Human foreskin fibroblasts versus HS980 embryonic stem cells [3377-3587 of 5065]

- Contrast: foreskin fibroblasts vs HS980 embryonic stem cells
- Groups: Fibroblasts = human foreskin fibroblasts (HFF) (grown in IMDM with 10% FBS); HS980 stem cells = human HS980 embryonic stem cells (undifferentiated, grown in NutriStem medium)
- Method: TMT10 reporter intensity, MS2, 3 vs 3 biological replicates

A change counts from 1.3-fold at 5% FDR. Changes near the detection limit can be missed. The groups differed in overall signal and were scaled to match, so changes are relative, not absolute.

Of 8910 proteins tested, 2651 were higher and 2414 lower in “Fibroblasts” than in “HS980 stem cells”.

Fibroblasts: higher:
- HACD1 Very-long-chain (3R)-3-hydroxyacyl-CoA dehydratase 1: 1.6×, q=0.002
- MET Hepatocyte growth factor receptor: 1.6×, q=1e-07
- ARL8A ADP-ribosylation factor-like protein 8A: 1.6×, q=1e-06
- BTBD9 BTB/POZ domain-containing protein 9: 1.6×, q=2e-05
- GALE UDP-glucose 4-epimerase: 1.6×, q=1e-07
- EXOC1 Exocyst complex component 1: 1.6×, q=1e-07
- RAB3IP Rab-3A-interacting protein: 1.6×, q=0.01
- TBC1D10A TBC1 domain family member 10A: 1.6×, q=4e-07
- POFUT1 GDP-fucose protein O-fucosyltransferase 1: 1.6×, q=1e-07
- PHLDA3 Pleckstrin homology-like domain family A member 3: 1.6×, q=5e-07
- RHOG Rho-related GTP-binding protein RhoG: 1.6×, q=2e-07
- VPS26B Vacuolar protein sorting-associated protein 26B: 1.6×, q=4e-07
- GALNT10 Polypeptide N-acetylgalactosaminyltransferase 10: 1.6×, q=8e-05
- TCAF1 TRPM8 channel-associated factor 1: 1.6×, q=2e-05
- PTTG1IP Pituitary tumor-transforming gene 1 protein-interacting protein: 1.6×, q=1e-05
- PPP1R37 Protein phosphatase 1 regulatory subunit 37: 1.6×, q=3e-05
- PLPP3 Phospholipid phosphatase 3: 1.6×, q=5e-06
- PSMG4 Proteasome assembly chaperone 4: 1.6×, q=2e-05
- PDZRN3 E3 ubiquitin-protein ligase PDZRN3: 1.6×, q=2e-06
- ACOT11 Acyl-coenzyme A thioesterase 11: 1.6×, q=4e-05
- AP2A1 AP-2 complex subunit alpha-1: 1.6×, q=1e-07
- CDC42BPB Serine/threonine-protein kinase MRCK beta: 1.6×, q=1e-07
- TNRC6A Trinucleotide repeat-containing gene 6A protein: 1.6×, q=4e-06
- DOCK1 Dedicator of cytokinesis 1: 1.6×, q=1e-07
- GNA11 Guanine nucleotide-binding protein subunit alpha-11: 1.6×, q=1e-07
- CALHM5 Calcium homeostasis modulator protein 5: 1.6×, q=0.0004
- ADCY3 Adenylate cyclase type 3: 1.6×, q=4e-05
- MFSD11 UNC93-like protein MFSD11: 1.6×, q=5e-05
- BCAS3 BCAS3 microtubule associated cell migration factor: 1.6×, q=6e-07
- PIGB GPI alpha-1,2-mannosyltransferase 3: 1.6×, q=5e-05
- TM7SF3 Transmembrane 7 superfamily member 3: 1.6×, q=9e-06
- CHPF2 Chondroitin sulfate glucuronyltransferase: 1.6×, q=2e-05
- JAM3 Junctional adhesion molecule C: 1.6×, q=1e-06
- VMA22 Vacuolar ATPase assembly protein VMA22: 1.6×, q=0.0001
- EFCAB14 EF-hand calcium-binding domain-containing protein 14: 1.6×, q=2e-05
- DPP9 Dipeptidyl peptidase 9: 1.6×, q=1e-07
- SLC39A7 Zinc transporter SLC39A7: 1.6×, q=3e-05
- GLB1 Beta-galactosidase: 1.6×, q=1e-07
- PPCS Phosphopantothenate--cysteine ligase: 1.6×, q=2e-07
- NBEAL1 Neurobeachin-like protein 1: 1.6×, q=4e-06
- LMBRD2 G-protein coupled receptor-associated protein LMBRD2: 1.6×, q=0.002
- TBC1D5 TBC1 domain family member 5: 1.6×, q=1e-07
- TNK2 Activated CDC42 kinase 1: 1.6×, q=5e-05
- PCDHGC3 Protocadherin gamma-C3: 1.6×, q=9e-07
- SH3BP5 SH3 domain-binding protein 5: 1.6×, q=1e-05
- DNAJC1 DnaJ homolog subfamily C member 1: 1.6×, q=1e-07
- USP3 Ubiquitin carboxyl-terminal hydrolase 3: 1.6×, q=1e-05
- ZNF518A Zinc finger protein 518A: 1.6×, q=5e-05
- RPTOR Regulatory-associated protein of mTOR: 1.6×, q=4e-06
- CRELD2 Protein disulfide isomerase CRELD2: 1.6×, q=9e-07
- RBBP9 Serine hydrolase RBBP9: 1.6×, q=2e-07
- SIPA1L1 Signal-induced proliferation-associated 1-like protein 1: 1.6×, q=2e-07
- MGST3 Glutathione S-transferase 3, mitochondrial: 1.6×, q=1e-06
- FAT1 Protocadherin Fat 1: 1.6×, q=2e-07
- MICOS13 MICOS complex subunit MIC13: 1.6×, q=3e-07
- NRBP1 Nuclear receptor-binding protein: 1.6×, q=2e-07
- SLIT3 Slit homolog 3 protein: 1.6×, q=9e-05
- ERCC6 DNA excision repair protein ERCC-6: 1.6×, q=4e-06
- CDAN1 Codanin-1: 1.6×, q=2e-05
- ARHGEF1 Rho guanine nucleotide exchange factor 1: 1.6×, q=2e-07
- WLS Protein wntless homolog: 1.6×, q=2e-06
- CC2D1B Coiled-coil and C2 domain-containing protein 1B: 1.6×, q=2e-07
- SPATA20 Spermatogenesis-associated protein 20: 1.6×, q=0.0001
- ESYT2 Extended synaptotagmin-2: 1.6×, q=2e-07
- CA5B Carbonic anhydrase 5B, mitochondrial: 1.6×, q=0.0005
- FPGT Fucose-1-phosphate guanylyltransferase: 1.6×, q=2e-05
- WDR37 WD repeat-containing protein 37: 1.6×, q=2e-07
- C2CD2L Phospholipid transfer protein C2CD2L: 1.6×, q=0.004
- EIF2B4 Translation initiation factor eIF2B subunit delta: 1.6×, q=0.001
- ANKIB1 Ankyrin repeat and IBR domain-containing protein 1: 1.6×, q=7e-07
- SLC39A11 Zinc transporter ZIP11: 1.6×, q=0.0007
- CDC42 Cell division control protein 42 homolog: 1.6×, q=2e-06
- IFT88 Intraflagellar transport protein 88 homolog: 1.6×, q=0.0004
- PRKAB1 5'-AMP-activated protein kinase subunit beta-1: 1.6×, q=5e-06
- PTK7 Inactive tyrosine-protein kinase 7: 1.6×, q=2e-07
- SPAG9 C-Jun-amino-terminal kinase-interacting protein 4: 1.6×, q=5e-07
- TMF1 TATA element modulatory factor: 1.6×, q=2e-07
- SAMD4A Protein Smaug homolog 1: 1.6×, q=6e-07
- AGAP3 Arf-GAP with GTPase, ANK repeat and PH domain-containing protein 3: 1.6×, q=1e-06
- OPHN1 Oligophrenin-1: 1.6×, q=3e-05
- NANS N-acetylneuraminate-9-phosphate synthase: 1.6×, q=2e-07
- STEAP2 Metalloreductase STEAP2: 1.6×, q=9e-05
- FCHO2 F-BAR domain only protein 2: 1.6×, q=3e-06
- ATP6V1E1 V-type proton ATPase subunit E 1: 1.6×, q=4e-05
- HADHB Trifunctional enzyme subunit beta, mitochondrial: 1.6×, q=2e-07
- NCS1 Neuronal calcium sensor 1: 1.6×, q=6e-06
- PTMS Parathymosin: 1.6×, q=4e-06
- VPS16 Vacuolar protein sorting-associated protein 16 homolog: 1.6×, q=2e-05
- ANKFY1 Rabankyrin-5: 1.6×, q=3e-07
- AAK1 AP2-associated protein kinase 1: 1.6×, q=3e-07
- SDCBP Syntenin-1: 1.6×, q=2e-07
- EIPR1 EARP and GARP complex-interacting protein 1: 1.6×, q=2e-06
- TEX2 Testis-expressed protein 2: 1.6×, q=1e-05
- FSTL1 Follistatin-related protein 1: 1.6×, q=4e-07
- DYNC1H1 Cytoplasmic dynein 1 heavy chain 1: 1.6×, q=2e-07
- EFR3A Protein EFR3 homolog A: 1.6×, q=2e-07
- COL7A1 Collagen alpha-1(VII) chain: 1.6×, q=1e-05
- GOLM2 Protein GOLM2: 1.6×, q=2e-07
- XRN1 5'-3' exoribonuclease 1: 1.6×, q=2e-07
- VPS29 Vacuolar protein sorting-associated protein 29: 1.6×, q=2e-06
- MAVS Mitochondrial antiviral-signaling protein: 1.6×, q=7e-07
- MLPH Melanophilin: 1.6×, q=3e-05
- ZBTB8OS Protein archease: 1.6×, q=0.003
- PFN2 Profilin: 1.6×, q=2e-07
- FEM1A Protein fem-1 homolog A: 1.6×, q=0.0004
- PTEN Phosphatidylinositol 3,4,5-trisphosphate 3-phosphatase and dual-specificity protein phosphatase PTEN: 1.6×, q=4e-05

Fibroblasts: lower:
- DHX34 Probable ATP-dependent RNA helicase DHX34: 1.4×, q=9e-06
- CACYBP Calcyclin-binding protein: 1.4×, q=3e-06
- COL22A1 Collagen alpha-1(XXII) chain: 1.4×, q=0.0006
- ZNF646 Zinc finger protein 646: 1.4×, q=3e-05
- CHERP Calcium homeostasis endoplasmic reticulum protein: 1.4×, q=1e-06
- TTC14 Tetratricopeptide repeat protein 14: 1.4×, q=0.0002
- ZWINT Outer kinetochore KNL1 complex subunit ZWINT: 1.4×, q=5e-06
- PRDX1 Peroxiredoxin-1: 1.4×, q=8e-07
- UTP3 Something about silencing protein 10: 1.4×, q=0.0001
- PROSER2 Proline and serine-rich protein 2: 1.4×, q=1e-05
- POLR2G DNA-directed RNA polymerase II subunit RPB7: 1.4×, q=1e-06
- DYNC2I1 Cytoplasmic dynein 2 intermediate chain 1: 1.4×, q=5e-05
- MAPK12 Mitogen-activated protein kinase 12: 1.4×, q=0.0007
- HSPA9 Stress-70 protein, mitochondrial: 1.4×, q=2e-06
- NUFIP2 FMR1-interacting protein NUFIP2: 1.4×, q=4e-05
- JPT2 Jupiter microtubule associated homolog 2: 1.4×, q=7e-07
- PKNOX2 Homeobox protein PKNOX2: 1.4×, q=0.007
- EAPP E2F-associated phosphoprotein: 1.4×, q=2e-05
- SART3 Spliceosome associated factor 3, U4/U6 recycling protein: 1.4×, q=1e-06
- ARHGEF19 Rho guanine nucleotide exchange factor 19: 1.4×, q=0.001
- GINS1 DNA replication complex GINS protein PSF1: 1.4×, q=1e-06
- XRCC6 X-ray repair cross-complementing protein 6: 1.4×, q=1e-06
- ATL2 Atlastin-2: 1.4×, q=6e-06
- EDF1 Endothelial differentiation-related factor 1: 1.4×, q=5e-06
- PCBP2 Poly(rC) binding protein 2: 1.4×, q=2e-06
- PUS7L Pseudouridylate synthase PUS7L: 1.4×, q=2e-05
- TSEN2 tRNA-splicing endonuclease subunit Sen2: 1.4×, q=1e-06
- LTV1 Protein LTV1 homolog: 1.4×, q=1e-06
- GOT2 Aspartate aminotransferase, mitochondrial: 1.4×, q=8e-07
- NXT2 NTF2-related export protein 2: 1.4×, q=0.0002
- SPEN Msx2-interacting protein: 1.4×, q=6e-07
- MCF2L Guanine nucleotide exchange factor DBS: 1.4×, q=0.001
- ALKBH7 Alpha-ketoglutarate-dependent dioxygenase alkB homolog 7, mitochondrial: 1.4×, q=0.0001
- CHD7 Chromodomain-helicase-DNA-binding protein 7: 1.4×, q=5e-06
- TRIM27 Zinc finger protein RFP: 1.4×, q=3e-06
- GCSH Glycine cleavage system H protein, mitochondrial: 1.4×, q=1e-05
- NME7 Nucleoside diphosphate kinase homolog 7: 1.4×, q=0.0002
- A0A1P0AZG4: 1.4×, q=6e-05
- HSPA2 Heat shock-related 70 kDa protein 2: 1.4×, q=2e-06
- DNALI1 Axonemal dynein light intermediate polypeptide 1: 1.4×, q=0.01
- YTHDC1 YTH domain-containing family protein: 1.4×, q=1e-06
- PIH1D1 PIH1 domain-containing protein 1: 1.4×, q=1e-06
- SLC7A5 Large neutral amino acids transporter small subunit 1: 1.4×, q=2e-05
- AP1G2 AP-1 complex subunit gamma-like 2: 1.4×, q=4e-06
- MEA1 Male-enhanced antigen 1: 1.4×, q=0.0002
- RAB13 Ras-related protein Rab-13: 1.4×, q=1e-05
- CNOT9 CCR4-NOT transcription complex subunit 9: 1.4×, q=2e-05
- PHF23 PHD finger protein 23: 1.4×, q=4e-06
- SLC19A1 Reduced folate transporter: 1.4×, q=4e-06
- SHANK2 SH3 and multiple ankyrin repeat domains protein 2: 1.4×, q=1e-05
- NTHL1 Endonuclease III-like protein 1: 1.4×, q=2e-05
- TFB2M Dimethyladenosine transferase 2, mitochondrial: 1.4×, q=8e-07
- CASP3 Caspase-3: 1.4×, q=8e-07
- KIAA1671 Uncharacterized protein KIAA1671: 1.4×, q=6e-06
- EFTUD2 116 kDa U5 small nuclear ribonucleoprotein component: 1.4×, q=1e-06
- SPAG5 Sperm-associated antigen 5: 1.4×, q=8e-07
- TP53RK EKC/KEOPS complex subunit TP53RK: 1.4×, q=8e-07
- LSM6 U6 snRNA-associated Sm-like protein LSm6: 1.4×, q=1e-06
- HACL1 2-hydroxyacyl-CoA lyase 1: 1.4×, q=1e-06
- PPT1 Palmitoyl-protein thioesterase 1: 1.4×, q=1e-06
- ENOPH1 Enolase-phosphatase E1: 1.4×, q=9e-07
- EPHA1 Ephrin type-A receptor 1: 1.4×, q=1e-06
- GTF3C2 General transcription factor 3C polypeptide 2: 1.4×, q=4e-05
- CHPF Chondroitin sulfate synthase 2: 1.4×, q=2e-05
- ACSL4 Long-chain-fatty-acid--CoA ligase 4: 1.4×, q=2e-06
- EZR Ezrin: 1.4×, q=2e-05
- ZNRF2 E3 ubiquitin-protein ligase ZNRF2: 1.4×, q=7e-05
- U2AF2 Splicing factor U2AF 65 kDa subunit: 1.4×, q=7e-07
- KIAA0930 Uncharacterized protein KIAA0930: 1.4×, q=7e-05
- ATPAF2 ATP synthase mitochondrial F1 complex assembly factor 2: 1.4×, q=5e-05
- GLRX5 Glutaredoxin-related protein 5, mitochondrial: 1.4×, q=3e-05
- PACSIN1 Protein kinase C and casein kinase substrate in neurons protein 1: 1.4×, q=0.0007
- THUMPD1 THUMP domain-containing protein 1: 1.4×, q=2e-06
- TRRAP Transformation/transcription domain-associated protein: 1.4×, q=8e-07
- SUV39H2 Histone-lysine N-methyltransferase SUV39H2: 1.4×, q=0.006
- KCNN2 Small conductance calcium-activated potassium channel protein 2: 1.4×, q=0.003
- LYST Lysosomal-trafficking regulator: 1.4×, q=0.0003
- JPH2 Junctophilin-2: 1.4×, q=0.005
- RBM6 RNA-binding protein 6: 1.4×, q=9e-07
- EARS2 Nondiscriminating glutamyl-tRNA synthetase EARS2, mitochondrial: 1.4×, q=2e-06
- HMGB1/HMGB1P1 High mobility group protein B1: 1.4×, q=1e-05
- DNAJC15 DnaJ homolog subfamily C member 15: 1.4×, q=2e-05
- ADNP Activity-dependent neuroprotector homeobox protein: 1.4×, q=3e-06
- CSNK2A1/CSNK2A3 Casein kinase II subunit alpha: 1.4×, q=9e-07
- ZSCAN25 Zinc finger and SCAN domain-containing protein 25: 1.4×, q=0.0004
- IDE Insulin-degrading enzyme: 1.4×, q=9e-07
- BLM RecQ-like DNA helicase BLM: 1.4×, q=2e-06
- DDX55 ATP-dependent RNA helicase DDX55: 1.4×, q=9e-07
- RCC1L RCC1-like G exchanging factor-like protein: 1.4×, q=1e-06
- ATP5PF ATP synthase peripheral stalk subunit F6, mitochondrial: 1.4×, q=8e-06
- SMC6 Structural maintenance of chromosomes protein 6: 1.4×, q=9e-07
- NAA20 N-alpha-acetyltransferase 20: 1.4×, q=0.002
- SNRPA1 U2 small nuclear ribonucleoprotein A': 1.4×, q=4e-06
- POLG DNA polymerase subunit gamma-1: 1.4×, q=5e-06
- WDR3 WD repeat-containing protein 3: 1.4×, q=9e-07
- SSBP3 Single-stranded DNA-binding protein 3: 1.4×, q=1e-05
- UTP23 rRNA-processing protein UTP23 homolog: 1.4×, q=1e-05
- FAM169A Soluble lamin-associated protein of 75 kDa: 1.4×, q=5e-06
- RBM27 RNA-binding protein 27: 1.4×, q=2e-06
- CNTNAP3/CNTNAP3B Contactin-associated protein-like 3: 1.4×, q=0.001
- TFAP4 Transcription factor AP-4: 1.4×, q=0.0001
- RPL31 Large ribosomal subunit protein eL31: 1.4×, q=9e-07
- LLGL2 LLGL scribble cell polarity complex component 2: 1.4×, q=7e-07
- CPSF1 Cleavage and polyadenylation specificity factor subunit 1: 1.4×, q=9e-07
- CDK8 Cyclin-dependent kinase 8: 1.4×, q=0.0002